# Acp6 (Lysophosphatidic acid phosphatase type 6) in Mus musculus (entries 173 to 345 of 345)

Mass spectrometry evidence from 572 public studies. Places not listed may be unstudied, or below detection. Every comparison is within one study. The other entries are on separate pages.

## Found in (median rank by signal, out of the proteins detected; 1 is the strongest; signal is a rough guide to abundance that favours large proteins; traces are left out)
- Neuro-2a cells  no. 3100 of 6900 (3 studies, 2500 to 4700)
- NCU10K cells  no. 2200 of 3600 (1 study)
- liver endothelial cells  no. 2400 of 4100 (1 study)
- E0771 cells  no. 2900 of 6000 (1 study)
- cultured hippocampal neurons  no. 2500 of 4400 (1 study)
- back skin  no. 2200 of 3600 (1 study)
- C2C12 cells  no. 3200 of 7200 (1 study)
- AML12 cells  no. 2900 of 5800 (2 studies, 1800 to 4000)
- cardiac outflow tract  no. 3000 of 6200 (1 study)
- cerebral cortex  no. 3100 of 6800 (7 studies, 2000 to 4100)
- lung neutrophils  no. 2400 of 4000 (2 studies, 2100 to 2600)
- brain  no. 2900 of 6000 (27 studies, middle half 2500 to 3300)
- thalamus  no. 3500 of 8800 (1 study)
- B cells  no. 3100 of 6800 (2 studies, 2400 to 3800)
- pancreatic cancer cells  no. 3200 of 7100 (1 study)
- Th2 cells  no. 3200 of 7200 (2 studies, 1800 to 4600)
- AML cells  no. 2900 of 5600 (1 study)
- blood myeloid cells  no. 3000 of 6000 (1 study)
- mixed forebrain culture  no. 2200 of 3300 (1 study)
- sciatic nerve  no. 3200 of 6700 (4 studies, 2600 to 3600)
- BV-2 cells  no. 3000 of 6200 (3 studies, 560 to 3300)
- activated B cells  no. 3400 of 7800 (2 studies, 3400 to 3500)
- retinal progenitor cells  no. 2700 of 4700 (1 study)
- embryo head  no. 3400 of 7400 (1 study)
- muscle stem cells  no. 3000 of 5900 (2 studies, 1600 to 4400)
- CD4+ T cells  no. 3300 of 7100 (7 studies, 1100 to 4200)
- spinal cord  no. 2300 of 3400 (4 studies, 850 to 3600)
- preCFU-E bone marrow progenitors  no. 2700 of 4400 (1 study)
- primary myoblasts  no. 3100 of 6000 (1 study)
- spleen T cells  no. 2300 of 3300 (1 study)
- forepaw  no. 2400 of 3500 (1 study)
- corpus callosum  no. 2900 of 5100 (2 studies, 2700 to 3100)
- inhibitory forebrain neurons  no. 2500 of 3800 (1 study)
- striatum  no. 3000 of 5400 (6 studies, 2000 to 3800)
- round spermatids  no. 3200 of 6100 (2 studies, 2800 to 3600)
- posterior presomitic mesoderm  no. 3500 of 7400 (1 study)
- liver-recruited macrophages  no. 2800 of 4600 (1 study)
- natural killer cells  no. 2800 of 4600 (2 studies, 2700 to 2900)
- CD8+ T cells  no. 3400 of 6800 (9 studies, middle half 1800 to 3800)
- neural retina  no. 3000 of 5300 (1 study)
- lymph node T cells  no. 3500 of 7000 (1 study)
- activated CD4+ T cells  no. 2800 of 4600 (2 studies, 2600 to 3000)
- forebrain excitatory neurons  no. 2800 of 4700 (1 study)
- mast cells  no. 3400 of 6600 (1 study)
- preMegE bone marrow progenitors  no. 2800 of 4200 (1 study)
- activated splenocytes  no. 3000 of 5000 (1 study)
- thymus  no. 3800 of 7900 (2 studies, 3400 to 4200)
- bone marrow monocytes  no. 2700 of 4100 (1 study)
- spinal cord stem cell cultures  no. 3000 of 4900 (1 study)
- MEF cells  no. 3100 of 5100 (1 study)
- cortical astrocytes  no. 3500 of 6500 (1 study)
- cerebellum  no. 3400 of 6000 (5 studies, 950 to 3900)
- colon (Mus musculus with Citrobacter rodentium)  no. 3100 of 4700 (1 study)
- NIH-3T3 cells  no. 3500 of 5800 (4 studies, 1800 to 4300)
- spinal cord neural stem cells  no. 3400 of 5400 (1 study)
- anterior presomitic mesoderm  no. 4000 of 7500 (1 study)
- MutuDC cells  no. 3800 of 6400 (1 study)
- Ba/F3 cells  no. 3300 of 4900 (1 study)
- pancreatic cancer organoids  no. 3400 of 5100 (1 study)
- somites  no. 4200 of 7500 (1 study)
- neural stem cells  no. 3900 of 6500 (2 studies, 1700 to 6200)
- cytotoxic T cells  no. 4000 of 6700 (2 studies, 3300 to 4700)
- γδT17 cells  no. 3900 of 6100 (1 study)
- cortical neurons  no. 4100 of 6900 (1 study)
- hippocampal neurons  no. 4500 of 7300 (2 studies, 3500 to 5500)
- hematopoietic progenitor cells  no. 4600 of 6600 (1 study)
- retina  no. 5000 of 7700 (1 study)
- primary neurons  no. 5600 of 9200 (1 study)

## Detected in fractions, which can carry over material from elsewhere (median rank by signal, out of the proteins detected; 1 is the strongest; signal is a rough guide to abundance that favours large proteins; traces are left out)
- heart, mitochondria  no. 260 of 2400 (2 studies, 220 to 300)
- gonadal white adipocytes, culture medium  no. 480 of 6900 (1 study)
- kidney, mitochondria  no. 340 of 1600 (1 study)
- primary hepatocytes, culture medium  no. 460 of 2900 (1 study)
- kidney, extracted fraction  no. 460 of 2300 (1 study)
- liver, mitochondria  no. 510 of 2000 (2 studies, 480 to 530)
- bone marrow, membranes  no. 1100 of 8500 (1 study)
- embryonic stem cells, nucleus  no. 810 of 4200 (1 study)
- small intestinal epithelial cells, cytosol  no. 1000 of 4900 (1 study)
- brown adipocytes, mitochondria  no. 880 of 3200 (1 study)
- heart left ventricle, soluble fraction  no. 970 of 3800 (1 study)
- heart, membranes  no. 1200 of 4900 (1 study)
- gastrocnemius muscle, soluble fraction  no. 1100 of 4300 (1 study)
- small intestinal epithelial cells, membranes  no. 1500 of 6400 (1 study)
- liver, cytoplasm  no. 1500 of 6600 (1 study)
- brown adipose tissue, mitochondria  no. 1300 of 4300 (1 study)
- hippocampus, synaptosomes  no. 2000 of 8100 (1 study)
- cerebral cortex, synaptosomes  no. 2300 of 8100 (1 study)

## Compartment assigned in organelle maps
- mitochondrion  liver, E14TG2a cells, RAW264.7 cells

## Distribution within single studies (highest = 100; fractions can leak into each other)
- kidney mitochondria 100, liver mitochondria 57, heart mitochondria 23, brown adipose tissue mitochondria 18
- kidney 100, liver 84, brain 51
- kidney 100, lung 47, spleen 6, thymus 6
- kidney 100, liver 63, brain 33
- heart 100, kidney 80, small intestine 63, large intestine 61, down to lung 17
- dorsal spinal cord 100, paw skin 99, sciatic nerve 59, dorsal root ganglion 37
- fractions of 4T1 cells: blebbisomes 100, motile vesicles 66, 2800 g pellet 58, large extracellular vesicles 47, down to small extracellular vesicles 15

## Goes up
- Eif4a1 knockout vs wild type — splenic B cells from Cd23-cre mice activated for 24 h on CD40L-expressing feeder cells with IL-4 — 1.6-fold (n=3)
- quizartinib (24 h) vs untreated — mouse Ba/F3 cells expressing FLT3-ITD with the insertion in the juxtamembrane domain — 1.6-fold (n=4)
- 4 weeks vs 1 week of age — brain of C57BL/6J mice — 1.7-fold (n=9)
- cold (6 °C) for 24 h vs thermoneutrality (30 °C) — crude mitochondrial fraction from brown adipose tissue of adult mice — 2-fold (n=3)
- cold (6 °C) for 3 days vs thermoneutrality (30 °C) — crude mitochondrial fraction from brown adipose tissue of adult mice — 1.7-fold (n=3)
- insulin (10 nM, 6 h) vs untreated — conditioned serum-free medium of differentiated C2C12 myotubes — 1.7-fold (n=5)
- germ-free vs conventional microbiota — cecum of adult female C57BL/6J mice — 1.6-fold (n=7)
- C. rodentium-attached vs non-attached cells, wild-type infection at 6 dpi — EpCAM+ colonic epithelial cells sorted from distal colon of C57BL/6 mice — 1.5-fold (n=3)
- hypoxia (2% O2, 48 h) vs normoxia (20% O2) — mouse E14 embryonic stem cells cultured without feeders — 1.6-fold (n=2)
- hypoxia (2% O2, 7 days) vs normoxia (20% O2) — mouse E14 embryonic stem cells cultured without feeders — 2.2-fold (n=2)
- Ctu1 knockout vs control, both with 50 nM rapamycin — mouse EPP2 pancreatic cancer cells with doxycycline-induced Cas9 — 1.8-fold (n=5)
- Elp3 knockout vs control, both with 50 nM rapamycin — mouse EPP2 pancreatic cancer cells with doxycycline-induced Cas9 — 1.9-fold (n=5)
- 50 nM rapamycin (40 h) vs DMSO in Ctu1 knockout cells — mouse EPP2 pancreatic cancer cells with doxycycline-induced Cas9 — 1.7-fold (n=5)
- Tfam knockout vs control — Percoll-purified mitochondria from hearts of mice — 1.6-fold (n=2)
- differentiated enterocyte-like state (Wnt inhibition with IWP-2) vs crypt-like state (Wnt stimulation with CHIR99021) — mini-gut organoids grown from mouse Lgr5+ intestinal stem cells in Matrigel — 1.8-fold (n=3)
- differentiated (Wnt inhibition, IWP-2) vs crypt-like (Wnt stimulation, CHIR99021) — mini-gut organoids grown in Matrigel from mouse Lgr5+ intestinal stem cells — 1.9-fold (n=3)
- 4 weeks vs 1 week of age — kidney of C57BL/6J mice — 2.2-fold (n=10)
- IMT vs vehicle, both on a high-fat diet — liver tissue of adult male C57BL/6N mice on a high-fat diet — 1.5-fold (n=3)
- p62 T352A knock-in vs p62 wild type, both with hepatocyte Atg7 knockout — cytoplasmic fraction of livers from 3-month-old C57BL/6 mice — 1.8-fold
- Ndufs4 knockout vs non-targeting control — allograft tumors of mouse melanoma cells grown in C57BL/6 mice — 1.3-fold (n=4)
- overfeeding-induced obesity vs ad libitum obesity — conditioned medium from ex vivo cultured perigonadal adipose tissue of adult male C57BL/6J mice — 1.8-fold (n=5)
- 24 h 2D culture of primary hepatocytes vs whole liver — primary hepatocytes isolated from liver of adult male C57BL/6NTac mice and 2D-cultured vs liver of adult male C57BL/6NTac mice — 2-fold (n=8)
- cold (5 °C) vs thermoneutral (30 °C), 3 weeks — subcutaneous white adipose tissue of male C57BL/6J mice — 1.7-fold (n=5)
- hypoxia vs normoxia, wild type — murine T cells — 1.5-fold (n=4)
- exercise training vs sedentary — triceps muscle of mice — 1.6-fold (n=5)

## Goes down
- LPS and IL-4 (24 h) vs naive — CD19+ B cells sorted from lymph nodes of adult C57BL/6 mice — 2-fold (n=3)
- anti-CD40 (40 h) vs naive — B cells purified from lymph nodes of adult C57BL/6 mice — 2.2-fold (n=3)
- anti-CD40 + IL-4 (40 h) vs naive — B cells purified from lymph nodes of adult C57BL/6 mice — 2.4-fold (n=3)
- anti-IgM (40 h) vs naive — B cells purified from lymph nodes of adult C57BL/6 mice — 4.1-fold (n=3)
- anti-IgM + anti-CD40 (40 h) vs naive — B cells purified from lymph nodes of adult C57BL/6 mice — 3.5-fold (n=3); this study has 2 more such comparisons
- Compound 27 Elovl1 inhibitor (7 days) vs vehicle — membrane fraction of bone marrow cells from INR leukemic mice co-cultured with bone marrow endothelial cells — 1.5-fold (n=3)
- CD3/CD28 stimulation for 48 h vs not stimulated, Foxk1 knockout — CD8+ T cells from wild-type mice — 2.9-fold (n=4)
- Usp30 knockout vs wild type, IL-2 maintained — in vitro activated cytotoxic T lymphocytes from mouse, maintained in IL-2 — 12-fold (n=4)
- Usp30 knockout vs wild type, both restimulated with anti-CD3 for 4.5 h — in vitro activated cytotoxic T lymphocytes from mouse, maintained in IL-2 — 4.3-fold (n=4)
- Usp30 knockout vs wild type, both restimulated with anti-CD3 for 4.5 h plus cycloheximide — in vitro activated cytotoxic T lymphocytes from mouse, maintained in IL-2 — 7.2-fold (n=4)
- 48 h of epiblast-like cell induction vs untreated — mouse embryonic stem cells (E14TG2a) differentiated towards epiblast-like cells — 1.5-fold (n=4)
- 72 h of epiblast-like cell induction vs untreated — mouse embryonic stem cells (E14TG2a) differentiated towards epiblast-like cells — 3-fold (n=4)
- serum/LIF steady state vs 2iL ground state — mouse E14Tg2a embryonic stem cells — 1.8-fold (n=3)
- epiblast-like stem cells (72 h) vs 2iL ground state — mouse E14Tg2a embryonic stem cells — 1.6-fold (n=3)
- 2iL to serum/LIF for 7 days vs 2iL — mouse E14Tg2a embryonic stem cells — 1.6-fold (n=3)
- 72 h vs 0 h — mouse embryonic stem cell-derived gastruloids — 2-fold (n=3)
- 96 h vs 0 h — mouse embryonic stem cell-derived gastruloids — 1.9-fold (n=3)
- 120 h vs 0 h — mouse embryonic stem cell-derived gastruloids — 1.7-fold (n=3)
- medium from Atg7 knockout adipocytes vs medium from wild type adipocytes, both on high-fat diet — medium conditioned for 24 h by gonadal white adipose tissue adipocytes from high-fat-diet-fed mice — 1.8-fold (n=4)
- heterozygous Chchd10 mutant knock-in vs wild type — heart tissue of mice — 1.4-fold (n=4)
- high-fat diet-induced obesity vs chow-fed control — inguinal white adipose tissue of adult male C57BL/6J mice — 1.9-fold (n=5)
- wild-type Citrobacter rodentium infection vs uninfected — intestinal epithelial cells isolated from the colon of mice — 2.2-fold (n=2)
- unilateral ureteral obstruction vs sham operation — kidney of adult mice — 3.9-fold (n=5)
- advanced NASH (fibrotic) vs normal — liver of mice — 1.5-fold (n=8)
- hepatocyte-specific Atg7 knockout vs control — cytoplasmic fraction of livers from 3-month-old C57BL/6 mice — 1.5-fold
- IL-4 and IL-33 vs untreated — cultured primary mouse mast cells — 1.8-fold (n=4)
- IgE, IL-4 and IL-33 vs untreated — cultured primary mouse mast cells — 1.8-fold (n=4)
- GCN2iB vs DMSO, in normal arginine medium — mouse MBEC4 brain microvascular endothelial cells — 1.6-fold (n=3)
- tirapazamine-resistant subline (kept in 5 µM tirapazamine) vs parental line — mouse MH22a hepatoma cells — 1.4-fold (n=3)
- Pkp2 conditional knockout vs control — right ventricle of mice — 1.4-fold (n=5)
- imiquimod with vehicle gel vs vehicle gel only — back skin of adult mice — 1.6-fold (n=6)
- smooth muscle-specific LRP1 knockout vs wild type — superior mesenteric artery of 14-week-old mice — quantified only in wild type (n=4)
- high-fat diet vs control diet — visceral white adipose tissue of adult male C57BL/6 mice — 1.9-fold (n=6)

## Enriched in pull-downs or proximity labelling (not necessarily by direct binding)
- Tfam-FLAG vs wild-type anti-FLAG pull-down, high-salt buffer — anti-FLAG pull-downs from crude mitochondria of colon of 13-week-old mice — quantified only in FLAG high salt (n=4)
- SSBP1 antibody vs PABPC1 antibody — antibody-guided proximity-labeling pull-downs from mouse RAW264.7 macrophage cells — 2.6-fold (n=3)

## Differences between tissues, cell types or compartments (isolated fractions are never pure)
- MoVes vs small EVs — extracellular vesicles from mouse 4T1 breast cancer cells — 4.8-fold higher (n=3)
- brain capillary fraction vs whole brain lysate — Mus musculus — 2.1-fold higher (n=4)
- secretory progenitors and deep crypt secretory cells vs stem cells — Mus musculus — 1.7-fold lower (n=3)
- dorsal spinal cord vs dorsal root ganglia — Mus musculus — 2.7-fold higher (n=6)
- BFP-positive vs reporter-negative cells — FACS-sorted cells from mouse embryonic stem cell-derived gastruloids — 3.7-fold higher (n=3)
- RFP-positive vs reporter-negative cells — FACS-sorted cells from mouse embryonic stem cell-derived gastruloids — 1.6-fold higher (n=3)
- kidney vs brain — Mus musculus — 1.9-fold higher (n=2)
- kidney vs brain — Mus musculus — 3-fold higher (n=2)
- kidney vs liver, ZT4 — Mus musculus nuclear extract — 2.9-fold higher (n=3)
- kidney vs liver, ZT7 — Mus musculus nuclear extract — 4.1-fold higher (n=3)
- kidney vs liver, ZT10 — Mus musculus nuclear extract — 1.6-fold higher (n=3)
- abscess vs cortex, 4 days post infection — Mus musculus — quantified only in Cortex 4 dpi (n=3)
- liver vs heart — Mus musculus mitochondria — 2.4-fold higher (n=5)
- liver vs brain — Mus musculus — 1.7-fold higher (n=2)
- liver vs brain — Mus musculus — 1.9-fold higher (n=2)
- lung vs kidney — Mus musculus — 2.5-fold lower (n=3)
- outer nuclear layer vs photoreceptor segments, in control mice — Mus musculus — 4.3-fold lower (n=6)
- epithelial cell-enriched fraction vs whole jejunum tissue — Mus musculus — 1.9-fold higher (n=9)

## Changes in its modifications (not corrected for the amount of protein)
- S400 phosphorylation (Q8BP40): HBSS starvation (1 h) vs fed DMEM, in ULK1-re-expressing cells — ULK1/ULK2 double knockout mouse embryonic fibroblasts — 1.7-fold higher (n=5)